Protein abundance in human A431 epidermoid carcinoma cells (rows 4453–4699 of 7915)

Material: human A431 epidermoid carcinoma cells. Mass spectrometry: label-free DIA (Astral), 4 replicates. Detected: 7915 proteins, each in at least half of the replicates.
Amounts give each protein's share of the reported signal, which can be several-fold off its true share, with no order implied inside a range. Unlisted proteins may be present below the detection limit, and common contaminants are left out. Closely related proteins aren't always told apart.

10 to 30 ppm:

| gene name | accession | protein name |
| --- | --- | --- |
| ACYP2 | P14621 | Acylphosphatase-2 |
| AFAP1 | Q8N556 | Actin filament-associated protein 1 |
| AHCYL2 | Q96HN2 | Adenosylhomocysteinase 3 |
| AIDA | Q96BJ3 | Axin interactor, dorsalization-associated protein |
| AKT1 | P31749 | RAC-alpha serine/threonine-protein kinase |
| ALG13 | Q9NP73 | UDP-N-acetylglucosamine transferase subunit ALG13 |
| ALG2 | Q9H553 | Alpha-1,3/1,6-mannosyltransferase ALG2 |
| ALG3 | Q92685 | Dol-P-Man:Man(5)GlcNAc(2)-PP-Dol alpha-1,3-mannosyltransferase |
| ANKZF1 | Q9H8Y5 | tRNA endonuclease ANKZF1 |
| AP1G2 | O75843 | AP-1 complex subunit gamma-like 2 |
| APP | P05067 | Amyloid-beta precursor protein |
| APPL2 | Q8NEU8 | DCC-interacting protein 13-beta |
| ARHGAP5 | Q13017 | Rho GTPase-activating protein 5 |
| ARHGEF12 | Q9NZN5 | Rho guanine nucleotide exchange factor 12 |
| ARHGEF5 | Q12774 | Rho guanine nucleotide exchange factor 5 |
| ARMH3 | Q5T2E6 | Armadillo-like helical domain-containing protein 3 |
| ATAT1 | Q5SQI0 | Alpha-tubulin N-acetyltransferase 1 |
| ATF7IP | Q6VMQ6 | Activating transcription factor 7-interacting protein 1 |
| ATP2B4 | P23634 | Plasma membrane calcium-transporting ATPase 4 |
| ATXN7L3B | Q96GX2 | Ataxin-7-like protein 3B |
| AVEN | Q9NQS1 | Cell death regulator Aven |
| B3GAT3 | O94766 | Galactosylgalactosylxylosylprotein 3-beta-glucuronosyltransferase 3 |
| B3GNT3 | Q9Y2A9 | N-acetyllactosaminide beta-1,3-N-acetylglucosaminyltransferase 3 |
| B4GAT1 | O43505 | Beta-1,4-glucuronyltransferase 1 |
| BAG4 | O95429 | BAG family molecular chaperone regulator 4 |
| BDH2 | Q9BUT1 | Dehydrogenase/reductase SDR family member 6 |
| BIN3 | Q9NQY0 | Bridging integrator 3 |
| BRCA1 | P38398 | Breast cancer type 1 susceptibility protein |
| BRD9 | Q9H8M2 | Bromodomain-containing protein 9 |
| C5orf22 | Q49AR2 | UPF0489 protein C5orf22 |
| CAMSAP1 | Q5T5Y3 | Calmodulin-regulated spectrin-associated protein 1 |
| CAMSAP2 | Q08AD1 | Calmodulin-regulated spectrin-associated protein 2 |
| CAP2 | P40123 | Adenylyl cyclase-associated protein 2 |
| CARMIL1 | Q5VZK9 | F-actin-uncapping protein LRRC16A |
| CBLL1 | Q75N03 | E3 ubiquitin-protein ligase Hakai |
| CCDC9 | Q9Y3X0 | Coiled-coil domain-containing protein 9 |
| CDCA2 | Q69YH5 | Cell division cycle-associated protein 2 |
| CDKN2AIP | Q9NXV6 | CDKN2A-interacting protein |
| CHAF1A | Q13111 | Chromatin assembly factor 1 subunit A |
| CHEK1 | O14757 | Serine/threonine-protein kinase Chk1 |
| CIC | Q96RK0 | Protein capicua homolog |
| CISD3 | P0C7P0 | CDGSH iron-sulfur domain-containing protein 3, mitochondrial |
| CLIC3 | O95833 | Chloride intracellular channel protein 3 |
| CMIP | Q8IY22 | C-Maf-inducing protein |
| CMTR2 | Q8IYT2 | Cap-specific mRNA (nucleoside-2'-O-)-methyltransferase 2 |
| CNOT11 | Q9UKZ1 | CCR4-NOT transcription complex subunit 11 |
| CNPY4 | Q8N129 | Protein canopy homolog 4 |
| COA6 | Q5JTJ3 | Cytochrome c oxidase assembly factor 6 homolog |
| COG1 | Q8WTW3 | Conserved oligomeric Golgi complex subunit 1 |
| COQ7 | Q99807 | NADPH-dependent 3-demethoxyubiquinone 3-hydroxylase, mitochondrial |
| CPS1 | P31327 | Carbamoyl-phosphate synthase [ammonia], mitochondrial |
| DCAKD | Q8WVC6 | Dephospho-CoA kinase domain-containing protein |
| DDIT4 | Q9NX09 | DNA damage-inducible transcript 4 protein |
| DDX28 | Q9NUL7 | Probable ATP-dependent RNA helicase DDX28 |
| DGAT1 | O75907 | Diacylglycerol O-acyltransferase 1 |
| DGKZ | Q13574 | Diacylglycerol kinase zeta |
| DHX40 | Q8IX18 | Probable ATP-dependent RNA helicase DHX40 |
| DMTN | Q08495 | Dematin |
| DNAJB4 | Q9UDY4 | DnaJ homolog subfamily B member 4 |
| DPM3 | Q9P2X0 | Dolichol-phosphate mannosyltransferase subunit 3 |
| DRAM2 | Q6UX65 | DNA damage-regulated autophagy modulator protein 2 |
| DTNBP1 | Q96EV8 | Dysbindin |
| DUS1L | Q6P1R4 | tRNA-dihydrouridine(16/17) synthase [NAD(P)(+)]-like |
| EHF | Q9NZC4 | ETS homologous factor |
| EI24 | O14681 | Etoposide-induced protein 2.4 homolog |
| ERCC3 | P19447 | General transcription and DNA repair factor IIH helicase/translocase subunit XPB |
| FAM111A | Q96PZ2 | Serine protease FAM111A |
| FAM118B | Q9BPY3 | Protein FAM118B |
| FAM210A | Q96ND0 | Protein FAM210A |
| FIBP | O43427 | Acidic fibroblast growth factor intracellular-binding protein |
| FLVCR1 | Q9Y5Y0 | Choline/ethanolamine transporter FLVCR1 |
| FNBP4 | Q8N3X1 | Formin-binding protein 4 |
| FOCAD | Q5VW36 | Focadhesin |
| FOSL2 | P15408 | Fos-related antigen 2 |
| GAK | O14976 | Cyclin-G-associated kinase |
| GAN | Q9H2C0 | Gigaxonin |
| GBP3 | Q9H0R5 | Guanylate-binding protein 3 |
| GBP7 | Q8N8V2 | Guanylate-binding protein 7 |
| GNAQ | P50148 | Guanine nucleotide-binding protein G(q) subunit alpha |
| GNB4 | Q9HAV0 | Guanine nucleotide-binding protein subunit beta-4 |
| GNE | Q9Y223 | Bifunctional UDP-N-acetylglucosamine 2-epimerase/N-acetylmannosamine kinase |
| GNPAT | O15228 | Dihydroxyacetone phosphate acyltransferase |
| GPR89A/GPR89B | B7ZAQ6 | Golgi pH regulator A |
| GSTT2/GSTT2B | P0CG29 | Glutathione S-transferase theta-2 |
| GTPBP8 | Q8N3Z3 | GTP-binding protein 8 |
| HACL1 | Q9UJ83 | 2-hydroxyacyl-CoA lyase 1 |
| HAUS8 | Q9BT25 | HAUS augmin-like complex subunit 8 |
| HEATR5B | Q9P2D3 | HEAT repeat-containing protein 5B |
| HERC1 | Q15751 | Probable E3 ubiquitin-protein ligase HERC1 |
| HIF1AN | Q9NWT6 | Hypoxia-inducible factor 1-alpha inhibitor |
| HTRA2 | O43464 | Serine protease HTRA2, mitochondrial |
| INTS1 | Q8N201 | Integrator complex subunit 1 |
| INTS14 | Q96SY0 | Integrator complex subunit 14 |
| INTS7 | Q9NVH2 | Integrator complex subunit 7 |
| ISG20L2 | Q9H9L3 | Interferon-stimulated 20 kDa exonuclease-like 2 |
| ISOC2 | Q96AB3 | Isochorismatase domain-containing protein 2 |
| ITM2B | Q9Y287 | Integral membrane protein 2B |
| IVNS1ABP | Q9Y6Y0 | Influenza virus NS1A-binding protein |
| KDF1 | Q8NAX2 | Keratinocyte differentiation factor 1 |
| KIAA0930 | Q6ICG6 | Uncharacterized protein KIAA0930 |
| LAGE3 | Q14657 | EKC/KEOPS complex subunit LAGE3 |
| LPCAT2 | Q7L5N7 | Lysophosphatidylcholine acyltransferase 2 |
| LRP1 | Q07954 | Prolow-density lipoprotein receptor-related protein 1 |
| LRRC41 | Q15345 | Leucine-rich repeat-containing protein 41 |
| LRRIQ3 | A6PVS8 | Leucine-rich repeat and IQ domain-containing protein 3 |
| MAN1B1 | Q9UKM7 | Endoplasmic reticulum mannosyl-oligosaccharide 1,2-alpha-mannosidase |
| MAP3K20 | Q9NYL2 | Mitogen-activated protein kinase kinase kinase 20 |
| MAP4K2 | Q12851 | Mitogen-activated protein kinase kinase kinase kinase 2 |
| MAPRE3 | Q9UPY8 | Microtubule-associated protein RP/EB family member 3 |
| MARS2 | Q96GW9 | Methionine--tRNA ligase, mitochondrial |
| MASTL | Q96GX5 | Serine/threonine-protein kinase greatwall |
| MAU2 | Q9Y6X3 | MAU2 chromatid cohesion factor homolog |
| MCAT | Q8IVS2 | Malonyl-CoA-acyl carrier protein transacylase, mitochondrial |
| MCRIP1 | C9JLW8 | Mapk-regulated corepressor-interacting protein 1 |
| MECP2 | P51608 | Methyl-CpG-binding protein 2 |
| MED24 | O75448 | Mediator of RNA polymerase II transcription subunit 24 |
| MED8 | Q96G25 | Mediator of RNA polymerase II transcription subunit 8 |
| MEN1 | O00255 | Menin |
| MFSD1 | Q9H3U5 | Lysosomal dipeptide transporter MFSD1 |
| MIOS | Q9NXC5 | GATOR2 complex protein MIOS |
| MOB2 | Q70IA6 | MOB kinase activator 2 |
| MORC2 | Q9Y6X9 | ATPase MORC2 |
| MPC1 | Q9Y5U8 | Mitochondrial pyruvate carrier 1 |
| MRPL42 | Q9Y6G3 | Large ribosomal subunit protein mL42 |
| MRTFB | Q9ULH7 | Myocardin-related transcription factor B |
| MT-CYB | P00156 | Cytochrome b |
| MTA1 | Q13330 | Metastasis-associated protein MTA1 |
| MTCL2 | O94964 | Microtubule cross-linking factor 2 |
| MTMR12 | Q9C0I1 | Myotubularin-related protein 12 |
| MTUS1 | Q9ULD2 | Microtubule-associated tumor suppressor 1 |
| MVB12A | Q96EY5 | Multivesicular body subunit 12A |
| NAA35 | Q5VZE5 | N-alpha-acetyltransferase 35, NatC auxiliary subunit |
| NCBP2AS2 | Q69YL0 | Protein NCBP2AS2 |
| NCBP3 | Q53F19 | Nuclear cap-binding protein subunit 3 |
| NCOA6 | Q14686 | Nuclear receptor coactivator 6 |
| NDUFB8 | O95169 | NADH dehydrogenase [ubiquinone] 1 beta subcomplex subunit 8, mitochondrial |
| NEDD4L | Q96PU5 | E3 ubiquitin-protein ligase NEDD4-like |
| NFATC2IP | Q8NCF5 | NFATC2-interacting protein |
| NR2F6 | P10588 | Nuclear receptor subfamily 2 group F member 6 |
| NSUN6 | Q8TEA1 | tRNA (cytosine(72)-C(5))-methyltransferase NSUN6 |
| NUP42 | O15504 | Nucleoporin NUP42 |
| OBSL1 | O75147 | Obscurin-like protein 1 |
| PAPOLG | Q9BWT3 | Poly(A) polymerase gamma |
| PARL | Q9H300 | Presenilin-associated rhomboid-like protein, mitochondrial |
| PARP2 | Q9UGN5 | Poly [ADP-ribose] polymerase 2 |
| PBXIP1 | Q96AQ6 | Pre-B-cell leukemia transcription factor-interacting protein 1 |
| PCTP | Q9UKL6 | Phosphatidylcholine transfer protein |
| PDPK1/PDPK2P | O15530 | 3-phosphoinositide-dependent protein kinase 1 |
| PEX5 | P50542 | Peroxisomal targeting signal 1 receptor |
| PHACTR4 | Q8IZ21 | Phosphatase and actin regulator 4 |
| PI4KA | P42356 | Phosphatidylinositol 4-kinase alpha |
| PIK3CB | P42338 | Phosphatidylinositol 4,5-bisphosphate 3-kinase catalytic subunit beta isoform |
| PINX1 | Q96BK5 | PIN2/TERF1-interacting telomerase inhibitor 1 |
| PISD | Q9UG56 | Phosphatidylserine decarboxylase proenzyme, mitochondrial |
| PLAU | P00749 | Urokinase-type plasminogen activator |
| PLCD3 | Q8N3E9 | 1-phosphatidylinositol 4,5-bisphosphate phosphodiesterase delta-3 |
| PLEKHO2 | Q8TD55 | Pleckstrin homology domain-containing family O member 2 |
| PNKD | Q8N490 | Probable thioesterase PNKD |
| PNKP | Q96T60 | Bifunctional polynucleotide phosphatase/kinase |
| POGZ | Q7Z3K3 | Pogo transposable element with ZNF domain |
| PRPF18 | Q99633 | Pre-mRNA-splicing factor 18 |
| PRRC2B | Q5JSZ5 | Protein PRRC2B |
| PSEN1 | P49768 | Presenilin-1 |
| PTPMT1 | Q8WUK0 | Phosphatidylglycerophosphatase and protein-tyrosine phosphatase 1 |
| PTPN13 | Q12923 | Tyrosine-protein phosphatase non-receptor type 13 |
| RAB27B | O00194 | Ras-related protein Rab-27B |
| RAB4A | P20338 | Ras-related protein Rab-4A |
| RABEPK | Q7Z6M1 | Rab9 effector protein with kelch motifs |
| RBKS | Q9H477 | Ribokinase |
| RBM33 | Q96EV2 | RNA-binding protein 33 |
| RCC1L | Q96I51 | RCC1-like G exchanging factor-like protein |
| REL | Q04864 | Proto-oncogene c-Rel |
| RFX1 | P22670 | MHC class II regulatory factor RFX1 |
| RIOK3 | O14730 | Serine/threonine-protein kinase RIO3 |
| RNASEH2C | Q8TDP1 | Ribonuclease H2 subunit C |
| RNLS | Q5VYX0 | Renalase |
| RPS6KA5 | O75582 | Ribosomal protein S6 kinase alpha-5 |
| RRP36 | Q96EU6 | Ribosomal RNA processing protein 36 homolog |
| RUNX1 | Q01196 | Runt-related transcription factor 1 |
| S100A4 | P26447 | Protein S100-A4 |
| S100A9 | P06702 | Protein S100-A9 |
| SAP130 | Q9H0E3 | Histone deacetylase complex subunit SAP130 |
| SBNO1 | A3KN83 | Protein strawberry notch homolog 1 |
| SEC14L2 | O76054 | SEC14-like protein 2 |
| SEPHS2 | Q99611 | Selenide, water dikinase 2 |
| SETD3 | Q86TU7 | Actin-histidine N-methyltransferase |
| SIRT2 | Q8IXJ6 | NAD-dependent protein deacetylase sirtuin-2 |
| SLC12A9 | Q9BXP2 | Solute carrier family 12 member 9 |
| SLC19A1 | P41440 | Reduced folate transporter |
| SLC25A17 | O43808 | Peroxisomal membrane protein PMP34 |
| SLC25A20 | O43772 | Mitochondrial carnitine/acylcarnitine carrier protein |
| SLC35F2 | Q8IXU6 | Solute carrier family 35 member F2 |
| SLC52A2 | Q9HAB3 | Solute carrier family 52, riboflavin transporter, member 2 |
| SMAP2 | Q8WU79 | Stromal membrane-associated protein 2 |
| SMYD2 | Q9NRG4 | N-lysine methyltransferase SMYD2 |
| SNUPN | O95149 | Snurportin-1 |
| SPIN1 | Q9Y657 | Spindlin-1 |
| SRD5A3 | Q9H8P0 | Polyprenal reductase |
| STARD10 | Q9Y365 | START domain-containing protein 10 |
| STX17 | P56962 | Syntaxin-17 |
| STX6 | O43752 | Syntaxin-6 |
| STX8 | Q9UNK0 | Syntaxin-8 |
| TAF2 | Q6P1X5 | Transcription initiation factor TFIID subunit 2 |
| TAF5 | Q15542 | Transcription initiation factor TFIID subunit 5 |
| TANGO6 | Q9C0B7 | Transport and Golgi organization protein 6 homolog |
| TASOR | Q9UK61 | Protein TASOR |
| TCEAL4 | Q96EI5 | Transcription elongation factor A protein-like 4 |
| TDP2 | O95551 | Tyrosyl-DNA phosphodiesterase 2 |
| TDRKH | Q9Y2W6 | Tudor and KH domain-containing protein |
| TEX30 | Q5JUR7 | Testis-expressed protein 30 |
| TFIP11 | Q9UBB9 | Tuftelin-interacting protein 11 |
| TGIF1 | Q15583 | Homeobox protein TGIF1 |
| THADA | Q6YHU6 | tRNA (32-2'-O)-methyltransferase regulator THADA |
| TMEM106B | Q9NUM4 | Transmembrane protein 106B |
| TMEM238 | C9JI98 | Transmembrane protein 238 |
| TMEM38B | Q9NVV0 | Trimeric intracellular cation channel type B |
| TMUB2 | Q71RG4 | Transmembrane and ubiquitin-like domain-containing protein 2 |
| TOM1 | O60784 | Target of Myb1 membrane trafficking protein |
| TOP3B | O95985 | DNA topoisomerase 3-beta-1 |
| TOR4A | Q9NXH8 | Torsin-4A |
| TRAPPC1 | Q9Y5R8 | Trafficking protein particle complex subunit 1 |
| TRIOBP | Q9H2D6 | TRIO and F-actin-binding protein |
| TSC22D2 | O75157 | TSC22 domain family protein 2 |
| TSPYL1 | Q9H0U9 | Testis-specific Y-encoded-like protein 1 |
| TSSC4 | Q9Y5U2 | U5 small nuclear ribonucleoprotein TSSC4 |
| TTC39C | Q8N584 | Tetratricopeptide repeat protein 39C |
| TTI2 | Q6NXR4 | TELO2-interacting protein 2 |
| TUBB2A/TUBB2B | Q13885 | Tubulin beta-2A chain |
| TYMP | P19971 | Thymidine phosphorylase |
| UBAC1 | Q9BSL1 | Ubiquitin-associated domain-containing protein 1 |
| UBE2G1 | P62253 | Ubiquitin-conjugating enzyme E2 G1 |
| UBIAD1 | Q9Y5Z9 | UbiA prenyltransferase domain-containing protein 1 |
| UBQLN4 | Q9NRR5 | Ubiquilin-4 |
| URGCP | Q8TCY9 | Up-regulator of cell proliferation |
| USP48 | Q86UV5 | Ubiquitin carboxyl-terminal hydrolase 48 |
| VPS13A | Q96RL7 | Intermembrane lipid transfer protein VPS13A |
| VPS28 | Q9UK41 | Vacuolar protein sorting-associated protein 28 homolog |
| VRK2 | Q86Y07 | Serine/threonine-protein kinase VRK2 |
| VWA8 | A3KMH1 | von Willebrand factor A domain-containing protein 8 |
| WBP4 | O75554 | WW domain-binding protein 4 |
| WDR35 | Q9P2L0 | WD repeat-containing protein 35 |
| WDR37 | Q9Y2I8 | WD repeat-containing protein 37 |
| WDR81 | Q562E7 | WD repeat-containing protein 81 |
| XXYLT1 | Q8NBI6 | Xyloside xylosyltransferase 1 |
| YIPF2 | Q9BWQ6 | Protein YIPF2 |
| ZGPAT | Q8N5A5 | Zinc finger CCCH-type with G patch domain-containing protein |
| ZNF217 | O75362 | Zinc finger protein 217 |